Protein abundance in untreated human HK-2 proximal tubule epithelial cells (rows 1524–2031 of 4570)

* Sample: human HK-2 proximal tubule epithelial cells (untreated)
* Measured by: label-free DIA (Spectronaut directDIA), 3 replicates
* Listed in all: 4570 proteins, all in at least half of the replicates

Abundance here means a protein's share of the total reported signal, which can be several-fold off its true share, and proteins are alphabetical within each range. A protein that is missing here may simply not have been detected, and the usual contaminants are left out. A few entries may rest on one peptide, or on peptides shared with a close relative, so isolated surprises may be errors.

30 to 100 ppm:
* AARS2 – Alanine--tRNA ligase, mitochondrial
* ABCF3 – ATP-binding cassette sub-family F member 3
* ABI2 – Abl interactor 2
* ABL2 – Tyrosine-protein kinase ABL2
* ACAP2 – Arf-GAP with coiled-coil, ANK repeat and PH domain-containing protein 2
* ACBD3 – Golgi resident protein GCP60
* ACBD6 – Acyl-CoA-binding domain-containing protein 6
* ACTR10 – Actin-related protein 10
* ADAR – Double-stranded RNA-specific adenosine deaminase
* AFAP1 – Actin filament-associated protein 1
* AGFG2 – Arf-GAP domain and FG repeat-containing protein 2
* AGO2 – Protein argonaute-2
* AHCYL1 – S-adenosylhomocysteine hydrolase-like protein 1
* AKAP17A – A-kinase anchor protein 17A
* ALDH4A1 – Delta-1-pyrroline-5-carboxylate dehydrogenase, mitochondrial
* ALDH6A1 – Methylmalonate-semialdehyde/malonate-semialdehyde dehydrogenase [acylating], mitochondrial
* AMDHD2 – N-acetylglucosamine-6-phosphate deacetylase
* ANAPC1 – Anaphase-promoting complex subunit 1
* ANAPC13 – Anaphase-promoting complex subunit 13
* ANKHD1 – Ankyrin repeat and KH domain-containing protein 1
* ANKRD17 – Ankyrin repeat domain-containing protein 17
* ANKRD28 – Serine/threonine-protein phosphatase 6 regulatory ankyrin repeat subunit A
* ANP32B – Acidic leucine-rich nuclear phosphoprotein 32 family member B
* AP2S1 – AP-2 complex subunit sigma
* AP3B1 – AP-3 complex subunit beta-1
* AP3M1 – AP-3 complex subunit mu-1
* APLF – Aprataxin and PNK-like factor
* ARF5 – ADP-ribosylation factor 5
* ARFGEF2 – Brefeldin A-inhibited guanine nucleotide-exchange protein 2
* ARFIP1 – Arfaptin-1
* ARHGAP17 – Rho GTPase-activating protein 17
* ARID1B – AT-rich interactive domain-containing protein 1B
* ARL15 – ADP-ribosylation factor-like protein 15
* ARMC8 – Armadillo repeat-containing protein 8
* ARRB1 – Beta-arrestin-1
* ARSA – Arylsulfatase A
* ASF1A – Histone chaperone ASF1A
* ASH2L – Set1/Ash2 histone methyltransferase complex subunit ASH2
* ASL – Argininosuccinate lyase
* ASPSCR1 – Tether containing UBX domain for GLUT4
* ATAD1 – Outer mitochondrial transmembrane helix translocase
* ATAD3A – ATPase family AAA domain-containing protein 3A
* ATL2 – Atlastin-2
* ATP6V1C1 – V-type proton ATPase subunit C 1
* ATP6V1H – V-type proton ATPase subunit H
* ATPAF1 – ATP synthase mitochondrial F1 complex assembly factor 1
* ATRN – Attractin
* ATXN2 – Ataxin-2
* AUH – Methylglutaconyl-CoA hydratase, mitochondrial
* B2M – Beta-2-microglobulin
* BACC1 – BPTF-associated chromatin complex component 1
* BAK1 – Bcl-2 homologous antagonist/killer
* BAZ1B – Tyrosine-protein kinase BAZ1B
* BICD2 – Protein bicaudal D homolog 2
* BIN1 – Myc box-dependent-interacting protein 1
* BLMH – Bleomycin hydrolase
* BLOC1S5 – Biogenesis of lysosome-related organelles complex 1 subunit 5
* BPNT1 – 3'(2'),5'-bisphosphate nucleotidase 1
* BRD3 – Bromodomain-containing protein 3
* BRIX1 – Ribosome biogenesis protein BRX1 homolog
* BROX – BRO1 domain-containing protein BROX
* C11orf68 – UPF0696 protein C11orf68
* C1orf198 – Uncharacterized protein C1orf198
* C9orf78 – Splicing factor C9orf78
* CADM4 – Cell adhesion molecule 4
* CAPN2 – Calpain-2 catalytic subunit
* CAPNS1 – Calpain small subunit 1
* CARNMT1 – Carnosine N-methyltransferase
* CAT – Catalase
* CBX5 – Chromobox protein homolog 5
* CC2D1A – Coiled-coil and C2 domain-containing protein 1A
* CCDC12 – Coiled-coil domain-containing protein 12
* CCDC22 – Coiled-coil domain-containing protein 22
* CCDC25 – Coiled-coil domain-containing protein 25
* CCDC50 – Coiled-coil domain-containing protein 50
* CCS – Copper chaperone for superoxide dismutase
* CD2BP2 – CD2 antigen cytoplasmic tail-binding protein 2
* CDIPT – CDP-diacylglycerol--inositol 3-phosphatidyltransferase
* CDK11B/CDK11A – Cyclin-dependent kinase 11B
* CDK4 – Cyclin-dependent kinase 4
* CDK5 – Cyclin-dependent kinase 5
* CDKN2AIP – CDKN2A-interacting protein
* CEP170 – Centrosomal protein of 170 kDa
* CFAP97 – Cilia- and flagella-associated protein 97
* CGGBP1 – CGG triplet repeat-binding protein 1
* CGN – Cingulin
* CHEK2 – Serine/threonine-protein kinase Chk2
* CHERP – Calcium homeostasis endoplasmic reticulum protein
* CHMP2A – Charged multivesicular body protein 2a
* CIAO2B – Cytosolic iron-sulfur assembly component 2B
* CKAP5 – Cytoskeleton-associated protein 5
* CLASP1 – CLIP-associating protein 1
* CLIP1 – CAP-Gly domain-containing linker protein 1
* CLPX – ATP-dependent clpX-like chaperone, mitochondrial
* CMYA5 – Cardiomyopathy-associated protein 5
* CNOT7 – CCR4-NOT transcription complex subunit 7
* COG5 – Conserved oligomeric Golgi complex subunit 5
* COMMD2 – COMM domain-containing protein 2
* COMMD5 – COMM domain-containing protein 5
* COMMD6 – COMM domain-containing protein 6
* COPS5 – COP9 signalosome complex subunit 5
* CORO7 – Coronin-7
* CPSF2 – Cleavage and polyadenylation specificity factor subunit 2
* CREG1 – Protein CREG1
* CRK – Adapter molecule crk
* CRYZ – Quinone oxidoreductase
* CSK – Tyrosine-protein kinase CSK
* CSNK1E – Casein kinase I isoform epsilon
* CSNK2A2 – Casein kinase II subunit alpha'
* CUL1 – Cullin-1
* CUL5 – Cullin-5
* CWC27 – Spliceosome-associated protein CWC27 homolog
* CYB5R2 – NADH-cytochrome b5 reductase 2
* DCTN6 – Dynactin subunit 6
* DDI2 – Protein DDI1 homolog 2
* DDX18 – ATP-dependent RNA helicase DDX18
* DDX47 – Probable ATP-dependent RNA helicase DDX47
* DDX50 – ATP-dependent RNA helicase DDX50
* DDX56 – Probable ATP-dependent RNA helicase DDX56
* DENND10P1/DENND10 – Putative DENN domain-containing protein 10 B
* DHRS1 – Dehydrogenase/reductase SDR family member 1
* DHX36 – ATP-dependent DNA/RNA helicase DHX36
* DIS3 – Exosome complex exonuclease RRP44
* DKC1 – H/ACA ribonucleoprotein complex subunit DKC1
* DNAAF10 – Dynein axonemal assembly factor 10
* DNAJB1 – DnaJ homolog subfamily B member 1
* DNAJB11 – DnaJ homolog subfamily B member 11
* DNPEP – Aspartyl aminopeptidase
* DPF2 – Zinc finger protein ubi-d4
* DTYMK – Thymidylate kinase
* ECE1 – Endothelin-converting enzyme 1
* ECM1 – Extracellular matrix protein 1
* EEA1 – Early endosome antigen 1
* EEF1AKMT1 – EEF1A lysine methyltransferase 1
* EFR3B – Protein EFR3 homolog B
* EIF3M – Eukaryotic translation initiation factor 3 subunit M
* ELP3 – Elongator complex protein 3
* EMC2 – ER membrane protein complex subunit 2
* EMC4 – ER membrane protein complex subunit 4
* EMC6 – ER membrane protein complex subunit 6
* EMC7 – Endoplasmic reticulum membrane protein complex subunit 7
* EMC8 – ER membrane protein complex subunit 8
* EMD – Emerin
* EPB41L1 – Band 4.1-like protein 1
* ERO1A – ERO1-like protein alpha
* ERP29 – Endoplasmic reticulum resident protein 29
* ETFRF1 – Electron transfer flavoprotein regulatory factor 1
* EWSR1 – RNA-binding protein EWS
* EXOC4 – Exocyst complex component 4
* EXOSC4 – Exosome complex component RRP41
* FADS2 – Acyl-CoA 6-desaturase
* FAF1 – FAS-associated factor 1
* FAF2 – FAS-associated factor 2
* FAH – Fumarylacetoacetase
* FAM114A1 – Protein NOXP20
* FAM114A2 – Protein FAM114A2
* FAM120A – Constitutive coactivator of PPAR-gamma-like protein 1
* FAM162A – Protein FAM162A
* FAM168B – Myelin-associated neurite-outgrowth inhibitor
* FBLIM1 – Filamin-binding LIM protein 1
* FHL3 – Four and a half LIM domains protein 3
* FKBP5 – Peptidyl-prolyl cis-trans isomerase FKBP5
* FLOT2 – Flotillin-2
* FMR1 – Fragile X messenger ribonucleoprotein 1
* FOXC1 – Forkhead box protein C1
* FYTTD1 – UAP56-interacting factor
* GABPA – GA-binding protein alpha chain
* GAK – Cyclin-G-associated kinase
* GAN – Gigaxonin
* GATAD2A – Transcriptional repressor p66-alpha
* GATM – Glycine amidinotransferase, mitochondrial
* GFUS – GDP-L-fucose synthase
* GIGYF2 – GRB10-interacting GYF protein 2
* GINS4 – DNA replication complex GINS protein SLD5
* GLIPR2 – Golgi-associated plant pathogenesis-related protein 1
* GLYR1 – Cytokine-like nuclear factor N-PAC
* GMDS – GDP-mannose 4,6 dehydratase
* GMFB – Glia maturation factor beta
* GNA13 – Guanine nucleotide-binding protein subunit alpha-13
* GNL2 – Nucleolar GTP-binding protein 2
* GNPDA1 – Glucosamine-6-phosphate deaminase 1
* GPSM3 – G-protein-signaling modulator 3
* GRB2 – Growth factor receptor-bound protein 2
* GRSF1 – G-rich sequence factor 1
* GSK3A – Glycogen synthase kinase-3 alpha
* GSS – Glutathione synthetase
* GSTM3 – Glutathione S-transferase Mu 3
* GTF2A1 – Transcription initiation factor IIA subunit 1
* GTF2E2 – Transcription initiation factor IIE subunit beta
* GTF3C3 – General transcription factor 3C polypeptide 3
* GTF3C4 – General transcription factor 3C polypeptide 4
* GTPBP1 – GTP-binding protein 1
* GTPBP4 – GTP-binding protein 4
* HAGH – Hydroxyacylglutathione hydrolase, mitochondrial
* HAX1 – HCLS1-associated protein X-1
* HDHD2 – Haloacid dehalogenase-like hydrolase domain-containing protein 2
* HERC4 – Probable E3 ubiquitin-protein ligase HERC4
* HINT1 – Adenosine 5'-monophosphoramidase HINT1
* HMGCL – Hydroxymethylglutaryl-CoA lyase, mitochondrial
* HMGCS1 – Hydroxymethylglutaryl-CoA synthase, cytoplasmic
* HNRNPH3 – Heterogeneous nuclear ribonucleoprotein H3
* HOOK3 – Protein Hook homolog 3
* HTRA2 – Serine protease HTRA2, mitochondrial
* HYPK – Huntingtin-interacting protein K
* IARS2 – Isoleucine--tRNA ligase, mitochondrial
* IMP3 – U3 small nucleolar ribonucleoprotein protein IMP3
* INPPL1 – Phosphatidylinositol 3,4,5-trisphosphate 5-phosphatase 2
* INTS3 – Integrator complex subunit 3
* IPO5 – Importin-5
* IPO7 – Importin-7
* IREB2 – Iron-responsive element-binding protein 2
* ISOC1 – Isochorismatase domain-containing protein 1
* IST1 – IST1 homolog
* ITGA5 – Integrin alpha-5
* KDM3B – Lysine-specific demethylase 3B
* KIF23 – Kinesin-like protein KIF23
* KIF4A – Chromosome-associated kinesin KIF4A
* KPNA3 – Importin subunit alpha-4
* LAMTOR2 – Ragulator complex protein LAMTOR2
* LARP1 – La-related protein 1
* LEO1 – RNA polymerase-associated protein LEO1
* LIG1 – DNA ligase 1
* LIN9 – Protein lin-9 homolog
* LLGL2 – LLGL scribble cell polarity complex component 2
* LMAN1 – Protein ERGIC-53
* LNPEP – Leucyl-cystinyl aminopeptidase
* LRBA – Lipopolysaccharide-responsive and beige-like anchor protein
* LRRC57 – Leucine-rich repeat-containing protein 57
* LRRC58 – Leucine-rich repeat-containing protein 58
* LSG1 – Large subunit GTPase 1 homolog
* LSM4 – U6 snRNA-associated Sm-like protein LSm4
* LSM6 – U6 snRNA-associated Sm-like protein LSm6
* LTA4H – Leukotriene A-4 hydrolase
* LYPLA1 – Acyl-protein thioesterase 1
* LZTFL1 – Leucine zipper transcription factor-like protein 1
* MAD1L1 – Mitotic spindle assembly checkpoint protein MAD1
* MAP4K4 – Mitogen-activated protein kinase kinase kinase kinase 4
* MAPK12 – Mitogen-activated protein kinase 12
* MAPK8/MAPK10 – Mitogen-activated protein kinase 8
* MARS1 – Methionine--tRNA ligase, cytoplasmic
* MCCC1 – Methylcrotonoyl-CoA carboxylase subunit alpha, mitochondrial
* MCMBP – Mini-chromosome maintenance complex-binding protein
* MCRIP1 – Mapk-regulated corepressor-interacting protein 1
* MEA1 – Male-enhanced antigen 1
* MED11 – Mediator of RNA polymerase II transcription subunit 11
* MEPCE – 7SK snRNA methylphosphate capping enzyme
* MICOS10 – MICOS complex subunit MIC10
* MINK1 – Misshapen-like kinase 1
* MLEC – Malectin
* MOB4 – MOB-like protein phocein
* MON1A – Vacuolar fusion protein MON1 homolog A
* MORF4L1 – Mortality factor 4-like protein 1
* MPC1 – Mitochondrial pyruvate carrier 1
* MRGBP – MRG/MORF4L-binding protein
* MRPL15 – Large ribosomal subunit protein uL15m
* MRPL28 – Large ribosomal subunit protein bL28m
* MRPL4 – Large ribosomal subunit protein uL4m
* MRPS10 – Small ribosomal subunit protein uS10m
* MRPS6 – Small ribosomal subunit protein bS6m
* MRTFB – Myocardin-related transcription factor B
* MSI1 – RNA-binding protein Musashi homolog 1
* MSRB2 – Methionine-R-sulfoxide reductase B2, mitochondrial
* MTA3 – Metastasis-associated protein MTA3
* MTARC2 – Mitochondrial amidoxime reducing component 2
* MTCH2 – Mitochondrial carrier homolog 2
* MTPN – Myotrophin
* MVP – Major vault protein
* MYCBP – c-Myc-binding protein
* MYO1C – Unconventional myosin-Ic
* MYO1G – Unconventional myosin-Ig
* NAA20 – N-alpha-acetyltransferase 20
* NAA25 – N-alpha-acetyltransferase 25, NatB auxiliary subunit
* NAGA – Alpha-N-acetylgalactosaminidase
* NAPA – Alpha-soluble NSF attachment protein
* NAPG – Gamma-soluble NSF attachment protein
* NCAM1 – Neural cell adhesion molecule 1
* NCAPH – Condensin complex subunit 2
* NCBP1 – Nuclear cap-binding protein subunit 1
* NCBP2 – Nuclear cap-binding protein subunit 2
* NCKAP1 – Nck-associated protein 1
* NDRG1 – Protein NDRG1
* NDRG3 – Protein NDRG3
* NDUFA12 – NADH dehydrogenase [ubiquinone] 1 alpha subcomplex subunit 12
* NDUFC2-KCTD14/NDUFC2 – NADH dehydrogenase [ubiquinone] 1 subunit C2, isoform 2
* NDUFS6 – NADH dehydrogenase [ubiquinone] iron-sulfur protein 6, mitochondrial
* NEK7 – Serine/threonine-protein kinase Nek7
* NEK9 – Serine/threonine-protein kinase Nek9
* NEU1 – Sialidase-1
* NFS1 – Cysteine desulfurase
* NFYC – Nuclear transcription factor Y subunit gamma
* NIPBL – Nipped-B-like protein
* NOMO3/NOMO1/NOMO2 – BOS complex subunit NOMO3
* NPC1 – NPC intracellular cholesterol transporter 1
* NPLOC4 – Nuclear protein localization protein 4 homolog
* NQO2 – Ribosyldihydronicotinamide dehydrogenase [quinone]
* NR2C2AP – Nuclear receptor 2C2-associated protein
* NRAS – GTPase NRas
* NRBP1 – Nuclear receptor-binding protein
* NRF1 – Nuclear respiratory factor 1
* NUMB – Protein numb homolog
* NUP62 – Nuclear pore glycoprotein p62
* NXF1 – Nuclear RNA export factor 1
* OSBP – Oxysterol-binding protein 1
* OSBPL3 – Oxysterol-binding protein-related protein 3
* OSGEP – tRNA N6-adenosine threonylcarbamoyltransferase
* OSTF1 – Osteoclast-stimulating factor 1
* PACSIN3 – Protein kinase C and casein kinase substrate in neurons protein 3
* PAF1 – RNA polymerase II-associated factor 1 homolog
* PAK1IP1 – p21-activated protein kinase-interacting protein 1
* PANK3 – Pantothenate kinase 3
* PARD6B – Partitioning defective 6 homolog beta
* PBRM1 – Protein polybromo-1
* PCCB – Propionyl-CoA carboxylase beta chain, mitochondrial
* PCYT2 – Ethanolamine-phosphate cytidylyltransferase
* PDCD10 – Programmed cell death protein 10
* PDHX – Pyruvate dehydrogenase protein X component, mitochondrial
* PDS5B – Sister chromatid cohesion protein PDS5 homolog B
* PDXDC1 – Pyridoxal-dependent decarboxylase domain-containing protein 1
* PEX5 – Peroxisomal targeting signal 1 receptor
* PFDN5 – Prefoldin subunit 5
* PGPEP1 – Pyroglutamyl-peptidase 1
* PHIP – PH-interacting protein
* PHLDB1 – Pleckstrin homology-like domain family B member 1
* PICALM – Phosphatidylinositol-binding clathrin assembly protein
* PLCG1 – 1-phosphatidylinositol 4,5-bisphosphate phosphodiesterase gamma-1
* PLOD1 – Procollagen-lysine,2-oxoglutarate 5-dioxygenase 1
* PMVK – Phosphomevalonate kinase
* POLDIP2 – Polymerase delta-interacting protein 2
* POLE3 – DNA polymerase epsilon subunit 3
* POLR2B – DNA-directed RNA polymerase II subunit RPB2
* POLR2I – DNA-directed RNA polymerase II subunit RPB9
* POLR2K – DNA-directed RNA polymerases I, II, and III subunit RPABC4
* POM121C/POM121 – Nuclear envelope pore membrane protein POM 121C
* POU2F1 – POU domain, class 2, transcription factor 1
* PPIG – Peptidyl-prolyl cis-trans isomerase G
* PPIP5K2 – Inositol hexakisphosphate and diphosphoinositol-pentakisphosphate kinase 2
* PPME1 – Protein phosphatase methylesterase 1
* PPP1R13L – RelA-associated inhibitor
* PPP2R2A – Serine/threonine-protein phosphatase 2A 55 kDa regulatory subunit B alpha isoform
* PPP2R5A – Serine/threonine-protein phosphatase 2A 56 kDa regulatory subunit alpha isoform
* PPP2R5B – Serine/threonine-protein phosphatase 2A 56 kDa regulatory subunit beta isoform
* PPP4R3A – Serine/threonine-protein phosphatase 4 regulatory subunit 3A
* PPT2 – Lysosomal thioesterase PPT2
* PRMT1 – Protein arginine N-methyltransferase 1
* PRPF38A – Pre-mRNA-splicing factor 38A
* PRPF4 – U4/U6 small nuclear ribonucleoprotein Prp4
* PRR4 – Proline-rich protein 4
* PRUNE1 – Exopolyphosphatase PRUNE1
* PSMB5 – Proteasome subunit beta type-5
* PSMD10 – 26S proteasome non-ATPase regulatory subunit 10
* PTCD3 – Small ribosomal subunit protein mS39
* PTGFRN – Prostaglandin F2 receptor negative regulator
* PTPA – Serine/threonine-protein phosphatase 2A activator
* PUM2 – Pumilio homolog 2
* PWP2 – Periodic tryptophan protein 2 homolog
* PYM1 – Partner of Y14 and mago
* QARS1 – Glutamine--tRNA ligase
* RAB13 – Ras-related protein Rab-13
* RAB2A – Ras-related protein Rab-2A
* RAB33B – Ras-related protein Rab-33B
* RABEP2 – Rab GTPase-binding effector protein 2
* RABGAP1 – Rab GTPase-activating protein 1
* RABGGTB – Geranylgeranyl transferase type-2 subunit beta
* RAD50 – DNA repair protein RAD50
* RAP1B – Ras-related protein Rap-1b
* RAP2C – Ras-related protein Rap-2c
* RASL11B – Ras-like protein family member 11B
* RBFOX2 – RNA binding protein fox-1 homolog 2
* RBL1 – Retinoblastoma-like protein 1
* RBM12 – RNA-binding protein 12
* RBM15 – RNA-binding protein 15
* RBM17 – Splicing factor 45
* RBMS2 – RNA-binding motif, single-stranded-interacting protein 2
* RENBP – N-acylglucosamine 2-epimerase
* RFC1 – Replication factor C subunit 1
* RGPD5 – RANBP2-like and GRIP domain-containing protein 5/6
* RHOT1 – Mitochondrial Rho GTPase 1
* RILPL1 – RILP-like protein 1
* RNF114 – E3 ubiquitin-protein ligase RNF114
* RNF20 – E3 ubiquitin-protein ligase BRE1A
* RNF7 – RING-box protein 2
* RNPEP – Aminopeptidase B
* RPA3 – Replication protein A 14 kDa subunit
* RPAP3 – RNA polymerase II-associated protein 3
* RPRD1A – Regulation of nuclear pre-mRNA domain-containing protein 1A
* RPS27L – Ribosomal protein eS27-like
* RRM1 – Ribonucleoside-diphosphate reductase large subunit
* RSF1 – Remodeling and spacing factor 1
* S100A11 – Protein S100-A11
* SACM1L – Phosphatidylinositol-3-phosphatase SAC1
* SAP130 – Histone deacetylase complex subunit SAP130
* SARS2 – Serine--tRNA ligase, mitochondrial
* SART1 – U4/U6.U5 tri-snRNP-associated protein 1
* SCAF8 – SR-related and CTD-associated factor 8
* SCYL1 – N-terminal kinase-like protein
* SCYL2 – SCY1-like protein 2
* SEC23B – Protein transport protein Sec23B
* SEC62 – Translocation protein SEC62
* SEH1L – Nucleoporin SEH1
* SEPTIN5 – Septin-5
* SERPINB6 – Serpin B6
* SF3A2 – Splicing factor 3A subunit 2
* SF3B1 – Splicing factor 3B subunit 1
* SFXN1 – Sideroflexin-1
* SGPL1 – Sphingosine-1-phosphate lyase 1
* SLC25A11 – Mitochondrial 2-oxoglutarate/malate carrier protein
* SLC25A13 – Electrogenic aspartate/glutamate antiporter SLC25A13, mitochondrial
* SLC25A24 – Mitochondrial adenyl nucleotide antiporter SLC25A24
* SLC25A4 – ADP/ATP translocase 1
* SLC3A2 – Amino acid transporter heavy chain SLC3A2
* SLK – STE20-like serine/threonine-protein kinase
* SMAP – Small acidic protein
* SMARCA4 – SWI/SNF-related matrix-associated actin-dependent regulator of chromatin subfamily A member 4
* SMARCC2 – SWI/SNF complex subunit SMARCC2
* SMIM20 – Small integral membrane protein 20
* SMYD5 – Protein-lysine N-trimethyltransferase SMYD5
* SNAP23 – Synaptosomal-associated protein 23
* SNRNP40 – U5 small nuclear ribonucleoprotein 40 kDa protein
* SNRPB2 – U2 small nuclear ribonucleoprotein B''
* SNX18 – Sorting nexin-18
* SPAG7 – Sperm-associated antigen 7
* SPAG9 – C-Jun-amino-terminal kinase-interacting protein 4
* SPCS2 – Signal peptidase complex subunit 2
* SPOUT1 – 28S rRNA (uridine-N(3))-methyltransferase
* SRC – Proto-oncogene tyrosine-protein kinase Src
* SRP54 – Signal recognition particle subunit SRP54
* SRP68 – Signal recognition particle subunit SRP68
* SRP9 – Signal recognition particle 9 kDa protein
* SRRM1 – Serine/arginine repetitive matrix protein 1
* SRSF4 – Serine/arginine-rich splicing factor 4
* SSB – Lupus La protein
* SSBP1 – Single-stranded DNA-binding protein, mitochondrial
* SSR2 – Translocon-associated protein subunit beta
* SSU72 – RNA polymerase II subunit A C-terminal domain phosphatase SSU72
* STAU1 – Double-stranded RNA-binding protein Staufen homolog 1
* STK24 – Serine/threonine-protein kinase 24
* STRN4 – Striatin-4
* STX4 – Syntaxin-4
* SUPT6H – Transcription elongation factor SPT6
* SURF1 – Surfeit locus protein 1
* SYMPK – Symplekin
* TAB1 – TGF-beta-activated kinase 1 and MAP3K7-binding protein 1
* TAF12 – Transcription initiation factor TFIID subunit 12
* TAF8 – Transcription initiation factor TFIID subunit 8
* TAOK1 – Serine/threonine-protein kinase TAO1
* TAPT1 – Transmembrane anterior posterior transformation protein 1 homolog
* TBC1D12 – TBC1 domain family member 12
* TBCB – Tubulin-folding cofactor B
* TBCEL – Tubulin-specific chaperone cofactor E-like protein
* TCERG1 – Transcription elongation regulator 1
* TES – Testin
* THOC1 – THO complex subunit 1
* THOC2 – THO complex subunit 2
* THOP1 – Thimet oligopeptidase
* THUMPD1 – THUMP domain-containing protein 1
* TIMM10 – Mitochondrial import inner membrane translocase subunit Tim10
* TIMM23 – Mitochondrial import inner membrane translocase subunit Tim23
* TIMM50 – Mitochondrial import inner membrane translocase subunit TIM50
* TMCO1 – Calcium load-activated calcium channel
* TMED5 – Transmembrane emp24 domain-containing protein 5
* TMED9 – Transmembrane emp24 domain-containing protein 9
* TNPO3 – Transportin-3
* TOMM22 – Mitochondrial import receptor subunit TOM22 homolog
* TOMM70 – Mitochondrial import receptor subunit TOM70
* TRAPPC1 – Trafficking protein particle complex subunit 1
* TRIP10 – Cdc42-interacting protein 4
* TSC22D1 – TSC22 domain family protein 1
* TSEN34 – tRNA-splicing endonuclease subunit Sen34
* TSN – Translin
* TSSC4 – U5 small nuclear ribonucleoprotein TSSC4
* TTC27 – Tetratricopeptide repeat protein 27
* TUBA3C/TUBA3D – Tubulin alpha-3C chain
* TWF1 – Twinfilin-1
* TXLNA – Alpha-taxilin
* TXN – Thioredoxin
* TYMS – Thymidylate synthase
* U2SURP – U2 snRNP-associated SURP motif-containing protein
* UBA52 – Ubiquitin-ribosomal protein eL40 fusion protein
* UBA6 – Ubiquitin-like modifier-activating enzyme 6
* UBE2D2 – Ubiquitin-conjugating enzyme E2 D2
* UBE2D3 – Ubiquitin-conjugating enzyme E2 D3
* UBE2K – Ubiquitin-conjugating enzyme E2 K
* UBTF – Nucleolar transcription factor 1
* UCHL3 – Ubiquitin carboxyl-terminal hydrolase isozyme L3
* UROD – Uroporphyrinogen decarboxylase
* USO1 – General vesicular transport factor p115
* USP4 – Ubiquitin carboxyl-terminal hydrolase 4
* USP47 – Ubiquitin carboxyl-terminal hydrolase 47
* UTP18 – U3 small nucleolar RNA-associated protein 18 homolog
* VAMP3 – Vesicle-associated membrane protein 3
* VAMP8 – Vesicle-associated membrane protein 8
* VAPA – Vesicle-associated membrane protein-associated protein A
* VAPB – Vesicle-associated membrane protein-associated protein B/C
* VPS4B – Vacuolar protein sorting-associated protein 4B
* WDR26 – WD repeat-containing protein 26
* WDR5 – WD repeat-containing protein 5
* WRNIP1 – ATPase WRNIP1
* XPNPEP3 – Xaa-Pro aminopeptidase 3
* XRCC6 – X-ray repair cross-complementing protein 6
* YME1L1 – ATP-dependent zinc metalloprotease YME1L1
* ZC3H11A – Zinc finger CCCH domain-containing protein 11A
* ZC3H13 – Zinc finger CCCH domain-containing protein 13
* ZC3H18 – Zinc finger CCCH domain-containing protein 18
* ZNF185 – Zinc finger protein 185
* ZNF207 – BUB3-interacting and GLEBS motif-containing protein ZNF207
* ZNF326 – DBIRD complex subunit ZNF326
* ZNF385A – Zinc finger protein 385A
* ZNF771 – Zinc finger protein 771